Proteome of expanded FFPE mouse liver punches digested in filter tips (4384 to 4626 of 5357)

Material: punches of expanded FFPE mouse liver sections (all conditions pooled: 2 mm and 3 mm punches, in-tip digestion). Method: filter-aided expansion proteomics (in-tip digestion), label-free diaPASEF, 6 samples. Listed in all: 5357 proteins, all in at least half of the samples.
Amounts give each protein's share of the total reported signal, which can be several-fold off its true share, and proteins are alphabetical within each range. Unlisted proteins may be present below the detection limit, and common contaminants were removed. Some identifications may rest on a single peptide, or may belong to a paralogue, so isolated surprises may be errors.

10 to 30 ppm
- Abcb1a, ATP-dependent translocase ABCB1 [P21447]
- Abitram, Protein Abitram [Q80ZQ9]
- Abtb2, Ankyrin repeat and BTB/POZ domain-containing protein 2 [Q7TQI7]
- Agap3, Arf-GAP with GTPase, ANK repeat and PH domain-containing protein 3 [Q8VHH5]
- Agps, Alkyldihydroxyacetonephosphate synthase, peroxisomal [Q8C0I1]
- Alkbh5, RNA demethylase ALKBH5 [Q3TSG4]
- Als2cl, ALS2 C-terminal-like protein [Q60I26]
- Anp32e, Acidic leucine-rich nuclear phosphoprotein 32 family member E [P97822]
- Arhgef10l, Rho guanine nucleotide exchange factor 10-like protein [A2AWP8]
- Arid1b, AT-rich interactive domain-containing protein 1B [E9Q4N7]
- Asap2, Arf-GAP with SH3 domain, ANK repeat and PH domain-containing protein 2 [Q7SIG6]
- Atg12, Ubiquitin-like protein ATG12 [Q9CQY1]
- Atg2a, Autophagy-related protein 2 homolog A [Q6P4T0]
- Atl1, Atlastin-1 [Q8BH66]
- Atp10a, Phospholipid-transporting ATPase VA [O54827]
- Atp4a, Potassium-transporting ATPase alpha chain 1 [Q64436]
- Atp5mj, ATP synthase F(0) complex subunit j, mitochondrial [P56379]
- Avpr1a, Vasopressin V1a receptor [Q62463]
- Bloc1s4, Biogenesis of lysosome-related organelles complex 1 subunit 4 [Q8VED2]
- Bloc1s5, Biogenesis of lysosome-related organelles complex 1 subunit 5 [Q8R015]
- Bltp3b, Bridge-like lipid transfer protein family member 3B [A2RSJ4]
- Bsdc1, BSD domain-containing protein 1 [Q80Y55]
- C1galt1, Glycoprotein-N-acetylgalactosamine 3-beta-galactosyltransferase 1 [Q9JJ06]
- Ccdc86, Coiled-coil domain-containing protein 86 [Q9JJ89]
- Ccnl1, Cyclin-L1 [Q52KE7]
- Cdc34, Ubiquitin-conjugating enzyme E2 R1 [Q8CFI2]
- Cdc42ep4, Cdc42 effector protein 4 [Q9JM96]
- Cdk13, Cyclin-dependent kinase 13 [Q69ZA1]
- Cdk18, Cyclin-dependent kinase 18 [Q04899]
- Cdkn1b, Cyclin-dependent kinase inhibitor 1B [P46414]
- Chchd4, Mitochondrial intermembrane space import and assembly protein 40 [Q8VEA4]
- Chchd6, MICOS complex subunit Mic25 [Q91VN4]
- Chd2, Chromodomain-helicase-DNA-binding protein 2 [E9PZM4]
- Chn2, Beta-chimaerin [Q80XD1]
- Cnot3, CCR4-NOT transcription complex subunit 3 [Q8K0V4]
- Cog6, Conserved oligomeric Golgi complex subunit 6 [Q8R3I3]
- Cops7b, COP9 signalosome complex subunit 7b [Q8BV13]
- Copz2, Coatomer subunit zeta-2 [Q9JHH9]
- Cpn2, Carboxypeptidase N subunit 2 [Q9DBB9]
- Cyp2b9, Cytochrome P450 2B9 [P12790]
- Dcaf1, DDB1- and CUL4-associated factor 1 [Q80TR8]
- Dcaf5, DDB1- and CUL4-associated factor 5 [Q80T85]
- Dclk3, Serine/threonine-protein kinase DCLK3 [Q8BWQ5]
- Ddx20, Probable ATP-dependent RNA helicase DDX20 [Q9JJY4]
- Ddx24, ATP-dependent RNA helicase DDX24 [Q9ESV0]
- Ddx41, Probable ATP-dependent RNA helicase DDX41 [Q91VN6]
- Dhx32, Putative pre-mRNA-splicing factor ATP-dependent RNA helicase DHX32 [Q8BZS9]
- Dip2b, Disco-interacting protein 2 homolog B [Q3UH60]
- Dnajc1, DnaJ homolog subfamily C member 1 [Q61712]
- Dph2, 2-(3-amino-3-carboxypropyl)histidine synthase subunit 2 [Q9CR25]
- Dusp28, Dual specificity phosphatase 28 [Q8BTR5]
- Eepd1, Endonuclease/exonuclease/phosphatase family domain-containing protein 1 [Q3TGW2]
- Elmo1, Engulfment and cell motility protein 1 [Q8BPU7]
- Elmo2, Engulfment and cell motility protein 2 [Q8BHL5]
- Elp4, Elongator complex protein 4 [Q9ER73]
- Eml3, Echinoderm microtubule-associated protein-like 3 [Q8VC03]
- Ercc2, General transcription and DNA repair factor IIH helicase subunit XPD [O08811]
- F7, Coagulation factor VII [P70375]
- F8a1, 40-kDa huntingtin-associated protein [Q00558]
- Fam107b, Protein FAM107B [Q3TGF2]
- Fbxl20, F-box/LRR-repeat protein 20 [Q9CZV8]
- Fgd4, FYVE, RhoGEF and PH domain-containing protein 4 [Q91ZT5]
- Frg1, Protein FRG1 [P97376]
- Frmd8, FERM domain-containing protein 8 [Q3UFK8]
- Gbp1, Guanylate-binding protein 1 [Q01514]
- Ghr, Growth hormone receptor [P16882]
- Gimd1, GTPase IMAP family member GIMD1 [E9PW74]
- Glb1l, Beta-galactosidase-1-like protein [Q8VC60]
- Gsk3a, Glycogen synthase kinase-3 alpha [Q2NL51]
- Gtf3c1, General transcription factor 3C polypeptide 1 [Q8K284]
- Guf1, Translation factor Guf1, mitochondrial [Q8C3X4]
- Gxylt1, Glucoside xylosyltransferase 1 [Q3UHH8]
- Gys1, Glycogen [starch] synthase, muscle [Q9Z1E4]
- Hat1, Histone acetyltransferase type B catalytic subunit [Q8BY71]
- Hck, Tyrosine-protein kinase HCK [P08103]
- Hemk1, MTRF1L release factor glutamine methyltransferase [Q921L7]
- Hlcs, Biotin--protein ligase [Q920N2]
- Hps5, BLOC-2 complex member HPS5 [P59438]
- Hscb, Iron-sulfur cluster co-chaperone protein HscB [Q8K3A0]
- Htatsf1, 17S U2 SnRNP complex component HTATSF1 [Q8BGC0]
- Ier3ip1, Immediate early response 3-interacting protein 1 [Q9CR20]
- Ifit2, Interferon-induced protein with tetratricopeptide repeats 2 [Q64112]
- Ikbkg, NF-kappa-B essential modulator [O88522]
- Il6st, Interleukin-6 receptor subunit beta [Q00560]
- Ints7, Integrator complex subunit 7 [Q7TQK1]
- Ints8, Integrator complex subunit 8 [Q80V86]
- Irak2, Interleukin-1 receptor-associated kinase-like 2 [Q8CFA1]
- Itgb5, Integrin beta-5 [O70309]
- Itprid2, Protein ITPRID2 [Q922B9]
- Jak3, Tyrosine-protein kinase JAK3 [Q62137]
- Jmjd6, Bifunctional arginine demethylase and lysyl-hydroxylase JMJD6 [Q9ERI5]
- Kalrn, Kalirin [A2CG49]
- Kctd21, BTB/POZ domain-containing protein KCTD21 [Q3URF8]
- Kifbp, KIF-binding protein [Q6ZPU9]
- Las1l, Ribosomal biogenesis protein LAS1L [A2BE28]
- Lemd3, Inner nuclear membrane protein Man1 [Q9WU40]
- Lpar6, Lysophosphatidic acid receptor 6 [Q8BMC0]
- Lpin1, Phosphatidate phosphatase LPIN1 [Q91ZP3]
- Lpin2, Phosphatidate phosphatase LPIN2 [Q99PI5]
- Lrrc57, Leucine-rich repeat-containing protein 57 [Q9D1G5]
- Map3k5, Mitogen-activated protein kinase kinase kinase 5 [O35099]
- Map3k6, Mitogen-activated protein kinase kinase kinase 6 [Q9WTR2]
- Masp2, Mannan-binding lectin serine protease 2 [Q91WP0]
- Mau2, MAU2 chromatid cohesion factor homolog [Q9D2X5]
- Mbd2, Methyl-CpG-binding domain protein 2 [Q9Z2E1]
- Mblac2, Acyl-coenzyme A thioesterase MBLAC2 [Q8BL86]
- Med14, Mediator of RNA polymerase II transcription subunit 14 [A2ABV5]
- Med23, Mediator of RNA polymerase II transcription subunit 23 [Q80YQ2]
- Mical2, [F-actin]-monooxygenase MICAL2 [Q8BML1]
- Micu2, Calcium uptake protein 2, mitochondrial [Q8CD10]
- Mindy1, Ubiquitin carboxyl-terminal hydrolase MINDY-1 [Q76LS9]
- Mtmr9, Myotubularin-related protein 9 [Q9Z2D0]
- Nbr1, Next to BRCA1 gene 1 protein [P97432]
- Nckipsd, NCK-interacting protein with SH3 domain [Q9ESJ4]
- Ndc1, Nucleoporin NDC1 [Q8VCB1]
- Ndrg3, Protein NDRG3 [Q9QYF9]
- Ndst1, Bifunctional heparan sulfate N-deacetylase/N-sulfotransferase 1 [Q3UHN9]
- Nectin1, Nectin-1 [Q9JKF6]
- Nedd4l, E3 ubiquitin-protein ligase NEDD4-like [Q8CFI0]
- Nelfe, Negative elongation factor E [P19426]
- Niban2, Protein Niban 2 [Q8R1F1]
- Nob1, RNA-binding protein NOB1 [Q8BW10]
- Nudt13, NAD(P)H pyrophosphatase NUDT13, mitochondrial [Q8JZU0]
- Nvl, Nuclear valosin-containing protein-like [Q9DBY8]
- Papola, Poly(A) polymerase alpha [Q61183]
- Pbrm1, Protein polybromo-1 [Q8BSQ9]
- Pcdh18, Protocadherin 18 [Q8VHR0]
- Pcif1, mRNA (2'-O-methyladenosine-N(6)-)-methyltransferase [P59114]
- Pde2a, cGMP-dependent 3',5'-cyclic phosphodiesterase [Q922S4]
- Pi4k2b, Phosphatidylinositol 4-kinase type 2-beta [Q8CBQ5]
- Pi4kb, Phosphatidylinositol 4-kinase beta [Q8BKC8]
- Pik3ca, Phosphatidylinositol 4,5-bisphosphate 3-kinase catalytic subunit alpha isoform [P42337]
- Pin1, Peptidyl-prolyl cis-trans isomerase NIMA-interacting 1 [Q9QUR7]
- Pip4k2c, Phosphatidylinositol 5-phosphate 4-kinase type-2 gamma [Q91XU3]
- Pkp1, Plakophilin-1 [P97350]
- Pld3, 5'-3' exonuclease PLD3 [O35405]
- Plod1, Procollagen-lysine,2-oxoglutarate 5-dioxygenase 1 [Q9R0E2]
- Pltp, Phospholipid transfer protein [P55065]
- Poglut1, Protein O-glucosyltransferase 1 [Q8BYB9]
- Polr1b, DNA-directed RNA polymerase I subunit RPA2 [P70700]
- Polr2i, DNA-directed RNA polymerase II subunit RPB9 [P60898]
- Polrmt, DNA-directed RNA polymerase, mitochondrial [Q8BKF1]
- Ppcdc, Phosphopantothenoylcysteine decarboxylase [Q8BZB2]
- Ppih, Peptidyl-prolyl cis-trans isomerase H [Q9D868]
- Ppil4, Peptidyl-prolyl cis-trans isomerase-like 4 [Q9CXG3]
- Ppm1l, Protein phosphatase 1L [Q8BHN0]
- Ppp1r10, Serine/threonine-protein phosphatase 1 regulatory subunit 10 [Q80W00]
- Ppp1r11, E3 ubiquitin-protein ligase PPP1R11 [Q8K1L5]
- Ppp1r2, Protein phosphatase inhibitor 2 [Q9DCL8]
- Ppp1r8, Nuclear inhibitor of protein phosphatase 1 [Q8R3G1]
- Prkd2, Serine/threonine-protein kinase D2 [Q8BZ03]
- Prpf38a, Pre-mRNA-splicing factor 38A [Q4FK66]
- Ptk2b, Protein-tyrosine kinase 2-beta [Q9QVP9]
- Ptpn2, Tyrosine-protein phosphatase non-receptor type 2 [Q06180]
- Ptpn9, Tyrosine-protein phosphatase non-receptor type 9 [O35239]
- Pusl1, tRNA pseudouridine synthase-like 1 [A2ADA5]
- Pxdn, Peroxidasin homolog [Q3UQ28]
- Qpctl, Glutaminyl-peptide cyclotransferase-like protein [Q8BH73]
- Rabl3, Rab-like protein 3 [Q9D4V7]
- Rad50, DNA repair protein RAD50 [P70388]
- Rapgef2, Rap guanine nucleotide exchange factor 2 [Q8CHG7]
- Rbbp7, Histone-binding protein RBBP7 [Q60973]
- Rbm28, RNA-binding protein 28 [Q8CGC6]
- Rbm42, RNA-binding protein 42 [Q91V81]
- Rbm7, RNA-binding protein 7 [Q9CQT2]
- Rcbtb1, RCC1 and BTB domain-containing protein 1 [Q6NXM2]
- Rcbtb2, RCC1 and BTB domain-containing protein 2 [Q99LJ7]
- Rcn1, Reticulocalbin-1 [Q05186]
- Rdh13, Retinol dehydrogenase 13 [Q8CEE7]
- Reep3, Receptor expression-enhancing protein 3 [Q99KK1]
- Rel, Proto-oncogene c-Rel [P15307]
- Rfc3, Replication factor C subunit 3 [Q8R323]
- Rfk, Riboflavin kinase [Q8CFV9]
- Rictor, Rapamycin-insensitive companion of mTOR [Q6QI06]
- Riok2, Serine/threonine-protein kinase RIO2 [Q9CQS5]
- Rnf11, RING finger protein 11 [Q9QYK7]
- Rpap3, RNA polymerase II-associated protein 3 [Q9D706]
- Rps19bp1, Active regulator of SIRT1 [Q8C6B9]
- Sdhaf1, Succinate dehydrogenase assembly factor 1, mitochondrial [Q3U276]
- Selenoi, Ethanolaminephosphotransferase 1 [Q80TA1]
- Senp6, Sentrin-specific protease 6 [Q6P7W0]
- Slc12a4, Solute carrier family 12 member 4 [Q9JIS8]
- Slc19a2, Thiamine transporter 1 [Q9EQN9]
- Slc1a2, Excitatory amino acid transporter 2 [P43006]
- Slc27a1, Long-chain fatty acid transport protein 1 [Q60714]
- Slc30a5, Proton-coupled zinc antiporter SLC30A5 [Q8R4H9]
- Slc31a1, High affinity copper uptake protein 1 [Q8K211]
- Slc35e1, Solute carrier family 35 member E1 [Q8CD26]
- Slc3a1, Amino acid transporter heavy chain SLC3A1 [Q91WV7]
- Slc6a9, Sodium- and chloride-dependent glycine transporter 1 [P28571]
- Smad4, Mothers against decapentaplegic homolog 4 [P97471]
- Smarce1, SWI/SNF-related matrix-associated actin-dependent regulator of chromatin subfamily E member 1 [O54941]
- Smim8, Small integral membrane protein 8 [Q9CQQ0]
- Smpdl3a, Cyclic GMP-AMP phosphodiesterase SMPDL3A [P70158]
- Snx14, Sorting nexin-14 [Q8BHY8]
- Snx17, Sorting nexin-17 [Q8BVL3]
- Snx8, Sorting nexin-8 [Q8CFD4]
- Sptlc2, Serine palmitoyltransferase 2 [P97363]
- Srpk2, SRSF protein kinase 2 [O54781]
- Syk, Tyrosine-protein kinase SYK [P48025]
- Tatdn1, Deoxyribonuclease TATDN1 [Q6P8M1]
- Tax1bp3, Tax1-binding protein 3 [Q9DBG9]
- Tbck, TBC domain-containing protein kinase-like protein [Q8BM85]
- Tbl1x, F-box-like/WD repeat-containing protein TBL1X [Q9QXE7]
- Tex10, Testis-expressed protein 10 [Q3URQ0]
- Thumpd1, THUMP domain-containing protein 1 [Q99J36]
- Tlcd2, TLC domain-containing protein 2 [Q8VC26]
- Tma7, Translation machinery-associated protein 7 [Q8K003]
- Tmem129, E3 ubiquitin-protein ligase TM129 [Q8K304]
- Tmem168, Transmembrane protein 168 [Q91VX9]
- Tmem176b, Transmembrane protein 176B [Q9R1Q6]
- Tmem184b, Transmembrane protein 184B [Q8BG09]
- Tmem59, Transmembrane protein 59 [Q9QY73]
- Tom1l2, TOM1-like protein 2 [Q5SRX1]
- Tpk1, Thiamine pyrophosphokinase 1 [Q9R0M5]
- Tradd, Tumor necrosis factor receptor type 1-associated DEATH domain protein [Q3U0V2]
- Trappc1, Trafficking protein particle complex subunit 1 [Q5NCF2]
- Trappc6a, Trafficking protein particle complex subunit 6A [Q78XR0]
- Trim13, E3 ubiquitin-protein ligase TRIM13 [Q9CYB0]
- Trmt10c, tRNA methyltransferase 10 homolog C [Q3UFY8]
- Trmt2a, tRNA (uracil-5-)-methyltransferase homolog A [Q8BNV1]
- Tsen34, tRNA-splicing endonuclease subunit Sen34 [Q8BMZ5]
- Tssc4, U5 small nuclear ribonucleoprotein TSSC4 [Q9JHE7]
- Ttc7a, Tetratricopeptide repeat protein 7A [Q8BGB2]
- Tubgcp4, Gamma-tubulin complex component 4 [Q9D4F8]
- Txndc11, Thioredoxin domain-containing protein 11 [Q8K2W3]
- Txnrd3, Thioredoxin reductase 3 [Q99MD6]
- Ubr2, E3 ubiquitin-protein ligase UBR2 [Q6WKZ8]
- Uevld, Ubiquitin-conjugating enzyme E2 variant 3 [Q3U1V6]
- Unc45b, Protein unc-45 homolog B [Q8CGY6]
- Utp15, U3 small nucleolar RNA-associated protein 15 homolog [Q8C7V3]
- Uxs1, UDP-glucuronic acid decarboxylase 1 [Q91XL3]
- Vamp3, Vesicle-associated membrane protein 3 [P63024]
- Vhl, von Hippel-Lindau disease tumor suppressor [P40338]
- Vps39, Vam6/Vps39-like protein [Q8R5L3]
- Vps4a, Vacuolar protein sorting-associated protein 4A [Q8VEJ9]
- Vrk1, Serine/threonine-protein kinase VRK1 [Q80X41]
- Wdr3, WD repeat-containing protein 3 [Q8BHB4]
- Wfs1, Wolframin [P56695]
- Yipf3, Protein YIPF3 [Q3UDR8]
- Zbtb1, Zinc finger and BTB domain-containing protein 1 [Q91VL9]
- Zbtb8os, Protein archease [Q505B7]
- Zhx1, Zinc fingers and homeoboxes protein 1 [P70121]